**Danio rerio prr12a, Proline-rich 12a**

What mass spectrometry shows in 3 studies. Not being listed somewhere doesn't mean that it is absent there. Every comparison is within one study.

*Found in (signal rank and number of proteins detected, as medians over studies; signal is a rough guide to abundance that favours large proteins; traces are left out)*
• embryo — no. 3400 of 7700 (1 study)
• larva — no. 3300 of 6000 (1 study)

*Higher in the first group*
• zebrafish PAC2 embryonic cell line cultured cells; day 14 (stationary phase) vs day 8 (exponential phase): 1.9-fold (n=4)